# POLRMT – DNA-directed RNA polymerase, mitochondrial, Homo sapiens [O00411] (entries 1 to 249 of 498)

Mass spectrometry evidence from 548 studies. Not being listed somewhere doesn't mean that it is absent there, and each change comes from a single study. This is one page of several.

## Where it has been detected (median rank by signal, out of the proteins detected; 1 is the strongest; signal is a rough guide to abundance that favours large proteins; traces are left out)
D283 Med cells [#310 of 9600 (1 study)]
Hep3B2.1-7 cells [#700 of 6600 (1 study)]
Caki-2 cells [#310 of 910 (1 study)]
SNU-423 cells [#840 of 6600 (1 study)]
Merkel cell carcinoma xenograft tumor (Homo sapiens with Mus musculus) [#1100 of 11000 (1 study)]
LS180 cells [#1300 of 11000 (1 study)]
A549 cells (Homo sapiens with Human adenovirus C serotype 5) [#980 of 5600 (1 study)]
A549 cells (Homo sapiens with Simian adenovirus Y25 with Severe acute respiratory syndrome coronavirus 2) [#1100 of 6400 (1 study)]
SCaBER cells [#1000 of 5400 (1 study)]
SW1990 cells [#1200 of 7000 (1 study)]
NALM-6 cells [#1300 of 8100 (1 study)]
NCI-H929 cells [#1400 of 8500 (1 study)]
A549-hACE2 cells (Homo sapiens with Severe acute respiratory syndrome coronavirus 2) [#1300 of 6700 (1 study)]
A549-hACE2 cells [#1300 of 6700 (1 study)]
NB1 cells [#1500 of 8300 (2 studies, 760 to 2300)]
valve interstitial cells [#1500 of 7600 (1 study)]
HCCLM3 cells [#1300 of 5800 (1 study)]
Panc 10.05 cells [#1300 of 5500 (1 study)]
SK-N-BE(2) cells (Homo sapiens with Human alphaherpesvirus 3) [#1400 of 5600 (1 study)]
K029A cells [#1500 of 6600 (1 study)]
SNU-C5 cells (Homo sapiens with Escherichia coli) [#1800 of 9100 (1 study)]
293T cells [#1700 of 7600 (1 study)]
BE(2)-C cells [#1600 of 7400 (1 study)]
293T cells (Homo sapiens with Severe acute respiratory syndrome coronavirus 2) [#1700 of 7600 (1 study)]
SK-BR-3 cells [#1400 of 5600 (1 study)]
Huh7 cells (Homo sapiens with Severe acute respiratory syndrome coronavirus 2) [#1700 of 7600 (1 study)]
JJN-3 cells [#1900 of 8400 (1 study)]
OCI-Ly1 cells [#1800 of 7900 (1 study)]
T-REx-293 cells [#1700 of 7100 (2 studies, 870 to 2600)]
SK-MEL-28 cells [#2200 of 11000 (1 study)]
SNU-C5 cells [#1900 of 8000 (1 study)]
Huh7 cells (Homo sapiens with SARS coronavirus) [#1700 of 6500 (1 study)]
PLB-985 cells [#1600 of 5900 (1 study)]
RS4;11 cells [#1600 of 5800 (1 study)]
bladder cancer cell lines [#1500 of 4900 (1 study)]
TEX cells [#1800 of 6800 (1 study)]
OCI-AML5 cells [#1700 of 5900 (1 study)]
KG-1 cells [#1700 of 6000 (1 study)]
SK-MEL-147 cells [#2000 of 8000 (1 study)]
A549 cells (Homo sapiens with Influenza A virus) [#1900 of 7100 (4 studies, 680 to 3500)]
KCNR cells [#2100 of 8700 (1 study)]
NCI-H1975 cells [#2000 of 7900 (1 study)]
HT-1080 cells [#2100 of 8200 (3 studies, 2000 to 2900)]
KMS-34 cells [#1600 of 4700 (1 study)]
T2 cells [#1600 of 4700 (1 study)]
MM6 cells [#1800 of 5900 (1 study)]
Kasumi-1 cells [#1700 of 5200 (2 studies, 1600 to 1900)]
Huh7 cells (Homo sapiens with MERS coronavirus) [#2000 of 6900 (1 study)]
OV231 cells [#2000 of 7200 (1 study)]
1321N1 cells [#2500 of 11000 (1 study)]
HepAD38 cells [#1600 of 4400 (1 study)]
MDA-MB-231-LM2 cells [#1800 of 5600 (1 study)]
OMM2.3 cells [#1400 of 3300 (1 study)]
HCT116 cells [#1800 of 5600 (30 studies, middle half 1600 to 2200)]
SaOS-2 cells [#2100 of 7000 (1 study)]
low-grade serous ovarian cancer cells [#1400 of 3400 (1 study)]
PEO1 cells [#2000 of 6300 (1 study)]
OVCAR-8 cells [#2000 of 6300 (2 studies, 970 to 3000)]
KG-1a cells [#2000 of 6000 (1 study)]
SKOV3-IP1 cells [#2000 of 6300 (1 study)]
H460 cells [#2100 of 6500 (1 study)]
HL-60 cells [#1900 of 5500 (4 studies, 1200 to 2600)]
cultured cancer cells [#2400 of 8300 (1 study)]
ME-1 cells [#2000 of 5800 (1 study)]
KYSE-270 cells [#2400 of 8300 (1 study)]
LS174T cells [#1800 of 4700 (2 studies)]
SK-N-BE(2) cells [#2100 of 6600 (2 studies, 1300 to 3000)]
U1 cells (Homo sapiens with Human immunodeficiency virus 1) [#2100 of 6400 (1 study)]
VL-17A cells [#2100 of 6100 (1 study)]
colorectal cancer organoids [#2100 of 6200 (1 study)]
fibroblasts (Homo sapiens with Human betaherpesvirus 5) [#2200 of 6900 (1 study)]
glioma stem cells [#2300 of 7000 (3 studies, 1800 to 2700)]
Caco-2 cells [#2300 of 7100 (2 studies, 1700 to 2900)]
HEK293 Flp-In cells [#2500 of 8400 (1 study)]
BLM cells [#2400 of 7700 (1 study)]
A673 cells [#2100 of 5900 (2 studies, 1100 to 3100)]
CD4+ T cells [#2400 of 7700 (1 study)]
A549 cells (Homo sapiens with Influenza B virus) [#2000 of 5300 (1 study)]
MOLT-4 cells [#2100 of 5600 (2 studies, 1700 to 2400)]
Mast97 cells [#2600 of 8700 (1 study)]
OVSAHO cells [#2000 of 5000 (1 study)]
HMC3 cells [#2500 of 8100 (2 studies, 1500 to 3500)]
MAST109 cells [#2600 of 8700 (1 study)]
LPS141 cells [#2300 of 6600 (1 study)]
EOL-1 cells [#2100 of 5900 (1 study)]
SKM-1 cells [#2200 of 6000 (1 study)]
Ewing sarcoma xenograft tumors (Homo sapiens with Mus musculus) [#2100 of 5600 (1 study)]
22Rv1 cells [#2300 of 6300 (4 studies, 1100 to 3400)]
induced pluripotent stem cells [#2500 of 7700 (14 studies, middle half 2100 to 3100)]
Ramos cells [#1900 of 4500 (5 studies, 620 to 2500)]
SIG-M5 cells [#2200 of 5800 (1 study)]
OE33 cells [#2000 of 4600 (2 studies, 1800 to 2100)]
HEK293 cells [#2400 of 7000 (34 studies, middle half 1900 to 2900)]
Mono-Mac-6 cells [#2200 of 6000 (1 study)]
HT-29 cells [#2500 of 7500 (5 studies, 1600 to 4600)]
HEK293T cells [#2300 of 6000 (30 studies, middle half 1700 to 2700)]
BT-20 cells [#2600 of 8100 (1 study)]
Jurkat cells [#2600 of 7600 (6 studies, 1500 to 5000)]
Flp-In T-REx 293 cells [#2700 of 8300 (1 study)]
SU.86.86 cells [#2600 of 7900 (1 study)]
prostate tumor orthograft (Homo sapiens with Mus musculus) [#1600 of 3000 (1 study)]
GP2d cells [#2400 of 6700 (1 study)]
SW480 cells [#2500 of 6900 (7 studies, 1800 to 3500)]
MEL202 R625G-DEG cells [#2700 of 7900 (1 study)]
PL-21 cells [#2300 of 5700 (1 study)]
HEK293T cells (Homo sapiens with Severe acute respiratory syndrome coronavirus 2) [#2200 of 5200 (1 study)]
lymphoma cell lines [#2900 of 9100 (1 study)]
ovarian clear cell carcinoma cells [#2400 of 6100 (1 study)]
pancreatic cancer cells [#2400 of 5900 (2 studies, 2100 to 2600)]
GSC456 glioblastoma stem cells [#2600 of 7000 (1 study)]
LP-1 cells [#2800 of 8100 (1 study)]
SW620 cells [#2500 of 6700 (4 studies, 2100 to 2900)]
KM12 cells [#2300 of 5500 (2 studies, 2200 to 2300)]
SD-1 cells [#2300 of 5700 (1 study)]
glioblastoma cells [#2600 of 7200 (1 study)]
MCF7 cells [#2700 of 7300 (11 studies, middle half 2300 to 3100)]
N/TERT-1 keratinocytes [#2600 of 6900 (1 study)]
IGROV1 cells [#2300 of 5200 (1 study)]
THP-1 cells [#2500 of 6100 (6 studies, 1900 to 3600)]
VCaP cells [#2700 of 7100 (1 study)]
SK-OV-3 cells [#2200 of 4900 (2 studies, 2100 to 2300)]
ML-2 cells [#2500 of 5800 (1 study)]
RC-K8 cells [#2800 of 7800 (1 study)]
NB4 cells [#2500 of 6000 (1 study)]
MDA-MB-468 cells [#2700 of 6700 (3 studies, 2500 to 3200)]
KBM-7 cells [#2800 of 7500 (1 study)]
UM-UC-3 cells [#2300 of 5200 (1 study)]
HepG2 cells [#2700 of 6700 (17 studies, middle half 1800 to 2900)]
MFM223 and MDA-MB-231 cells [#2700 of 6900 (1 study)]
A549 cells [#2700 of 6500 (24 studies, middle half 2000 to 3000)]
NCI-H660 cells [#3200 of 9500 (1 study)]
HAP1 cells [#2800 of 7100 (10 studies, middle half 2200 to 3500)]
K562 cells [#2700 of 6200 (20 studies, middle half 2000 to 3300)]
prostate cancer cells [#3100 of 8400 (2 studies, 2000 to 4200)]
HaCaT cells [#3100 of 8400 (3 studies, 2800 to 4800)]
92-1 cells [#1900 of 2900 (1 study)]
liver [#2600 of 5800 (2 studies, 1700 to 3500)]
SH-SY5Y cells [#3000 of 7500 (11 studies, middle half 2700 to 3900)]
OPM-2 cells [#3200 of 8100 (1 study)]
Expi293F cells [#2000 of 3400 (1 study)]
RCC4 cells [#2800 of 6300 (1 study)]
KM12L4a cells [#2600 of 5600 (1 study)]
tumor pericytes [#2700 of 5600 (1 study)]
U-937 cells [#2800 of 6400 (3 studies, 2700 to 3900)]
U-87 MG cells [#3200 of 7900 (2 studies, 2700 to 3600)]
OECM-1 cells [#2900 of 6700 (1 study)]
HaCaT cells (Homo sapiens with Human alphaherpesvirus 1) [#2700 of 5800 (1 study)]
A549-ACE2 cells [#2700 of 5700 (3 studies, 1800 to 3200)]
OCI-AML3 cells [#2600 of 5200 (2 studies, 2500 to 2700)]
RKO cells [#3100 of 7100 (4 studies, 2100 to 3700)]
MDA-MB-231 cells [#2900 of 6300 (14 studies, middle half 2300 to 3700)]
TT cells [#3300 of 8100 (1 study)]
JeKo-1 cells [#2700 of 5500 (1 study)]
OVCAR-3 cells [#3400 of 8700 (2 studies, 3100 to 3700)]
NIH:OVCAR-3 cells [#2600 of 4900 (1 study)]
Huh7 cells [#3100 of 7400 (9 studies, middle half 2200 to 3400)]
embryonic stem cells [#3100 of 7200 (5 studies, 2000 to 5300)]
OCI-AML2 cells [#2900 of 6100 (1 study)]
AML cells [#2800 of 5700 (1 study)]
cancer cell lines [#3100 of 6900 (2 studies, 2400 to 3800)]
MEG-01 cells [#3200 of 7300 (2 studies, 2900 to 3400)]
A431 cells [#3300 of 8000 (2 studies, 2100 to 4500)]
OV81.2 cells [#3100 of 7200 (1 study)]
MV4-11 cells [#3100 of 7000 (4 studies, 2600 to 4200)]
glioblastoma stem cells [#2200 of 3400 (1 study)]
BT-474 cells [#3300 of 7700 (2 studies, 2600 to 3900)]
embryoid bodies [#3200 of 7200 (1 study)]
451Lu cells [#2400 of 4000 (1 study)]
trophectoderm-like cells [#3500 of 8600 (1 study)]
HFFF-TERT fibroblasts (Homo sapiens with human cytomegalovirus) [#2900 of 5800 (1 study)]
neural progenitor cells [#2600 of 4900 (2 studies, 1400 to 3900)]
A549-ACE2 cells (Homo sapiens with Severe acute respiratory syndrome coronavirus 2) [#2900 of 5700 (3 studies, 2000 to 3200)]
MCF10A cells [#3100 of 6800 (4 studies, 2500 to 5100)]
RD cells [#3400 of 7700 (2 studies, 2600 to 4100)]
NCI-H2030 cells [#2900 of 5600 (2 studies, 2600 to 3200)]
Caco-2 cells (Homo sapiens with Severe acute respiratory syndrome coronavirus 2) [#2800 of 5200 (3 studies, 2300 to 3500)]
SUM159PT cells [#3000 of 6000 (4 studies, 2500 to 3600)]
DU145 cells [#3000 of 6200 (2 studies, 2200 to 3900)]
prefrontal cortex [#3600 of 8500 (1 study)]
Huh1 cells [#3000 of 5900 (2 studies, 2100 to 3900)]
QBI-293 cells [#3300 of 7000 (1 study)]
HUVEC-CS cells [#3000 of 5900 (1 study)]
colon cancer cells [#3100 of 6100 (1 study)]
HFFF-TERT fibroblasts (Homo sapiens with Human betaherpesvirus 5) [#3500 of 7800 (1 study)]
SK-MEL-2 cells [#3200 of 6600 (1 study)]
MIA PaCa-2 cells [#3100 of 6000 (6 studies, 2800 to 3600)]
fibroblasts [#3400 of 7200 (2 studies, 2900 to 3800)]
H4 cells [#2900 of 5100 (1 study)]
MOLM-13 cells [#2800 of 4800 (4 studies, 1600 to 3200)]
DLD-1 cells [#3000 of 5600 (6 studies, 1600 to 4600)]
liver sinusoidal endothelial cells [#3300 of 6800 (1 study)]
U251 cells [#3300 of 6600 (2 studies, 2900 to 3600)]
MD55A3 cells [#3500 of 7700 (1 study)]
KM12C cells [#3300 of 6800 (1 study)]
MM.1S cells [#3100 of 5900 (7 studies, 1300 to 4300)]
brain [#3200 of 6300 (1 study)]
PSN1 cells [#3800 of 8900 (1 study)]
T47D cells [#3100 of 5900 (3 studies, 2200 to 4000)]
A549-ACE2 cells (Homo sapiens with Severe acute respiratory syndrome-related coronavirus) [#3100 of 5700 (1 study)]
QH cells [#2400 of 3500 (1 study)]
gastric cancer cell lines [#3500 of 7500 (1 study)]
Calu-3 cells [#3600 of 7400 (2 studies, 2600 to 4500)]
NLF cells [#2500 of 3600 (1 study)]
SK-N-BE(2)-C cells [#2800 of 4700 (1 study)]
kidney [#3300 of 6400 (1 study)]
T-ALL cells [#3600 of 7500 (1 study)]
A375 cells [#3700 of 8000 (5 studies, 2000 to 4600)]
pluripotent stem cells [#3100 of 5600 (1 study)]
U2OS cells [#3600 of 7500 (8 studies, middle half 2900 to 4000)]
COR-L24 cells [#3900 of 8500 (1 study)]
SK-HEP-1 cells [#2500 of 3600 (1 study)]
SW1463 cells [#3900 of 8600 (1 study)]
MNT-1 cells [#3200 of 5800 (2 studies, 2200 to 4300)]
induced neurons [#4000 of 8700 (2 studies, 3600 to 4400)]
kidney tubular epithelial cells [#4100 of 9200 (1 study)]
ES-2 cells [#3000 of 4800 (1 study)]
mesenchymal stem cells [#3700 of 7200 (2 studies, 2400 to 4900)]
cultured breast cell line [#3600 of 6900 (1 study)]
Ewing sarcoma cells [#3700 of 7300 (1 study)]
BT-549 cells [#3700 of 7200 (2 studies, 2800 to 4600)]
LNCaP cells [#3400 of 6300 (5 studies, 1800 to 3900)]
iPSC-derived cardiac cells [#3600 of 6800 (1 study)]
HFFF2 cells (Homo sapiens with Human betaherpesvirus 5) [#3600 of 6800 (1 study)]
H1299 cells [#3800 of 7500 (2 studies, 3300 to 4300)]
JHOC-5 cells [#3700 of 6900 (2 studies, 3200 to 4200)]
bone marrow mesenchymal stem cells [#3700 of 7100 (1 study)]
hESC-derived organoids [#3800 of 7200 (1 study)]
fibroblasts (Homo sapiens with human cytomegalovirus) [#3700 of 6600 (1 study)]
SCC13 cells [#3000 of 4400 (1 study)]
CaOV3 cells [#3200 of 5000 (1 study)]
RPMI-8226 cells [#3600 of 6200 (2 studies, 2400 to 4700)]
PC-3 cells [#3900 of 7200 (6 studies, 2200 to 4600)]
SEM cells [#4200 of 8100 (1 study)]
AMO-1 cells [#3300 of 5300 (1 study)]
white matter [#3800 of 6900 (1 study)]
Calu-3 cells (Homo sapiens with Severe acute respiratory syndrome coronavirus 2) [#4000 of 7400 (3 studies, 3000 to 4500)]
PANC-1 cells [#4100 of 7800 (3 studies, 4100 to 4200)]
stem cell-derived cerebral organoids [#3500 of 5600 (1 study)]
proximal tubular epithelial cells [#3700 of 6400 (1 study)]
giant cell tumor of bone cells [#3900 of 7000 (1 study)]
hepatocytes [#3400 of 5100 (1 study)]
osteosarcoma cells [#4000 of 7100 (1 study)]
MelJuSo cells [#3900 of 6700 (1 study)]
renal proximal tubular epithelial cells [#4100 of 7500 (1 study)]
hTERT RPE-1 cells [#4000 of 7100 (1 study)]
renal proximal tubular epithelial cells (Homo sapiens with BK polyomavirus) [#4200 of 7500 (1 study)]
HEL92.1.7 cells [#3700 of 5800 (1 study)]
KM12SM cells [#4000 of 6700 (1 study)]
pancreatic neuroendocrine neoplasm [#4100 of 7000 (1 study)]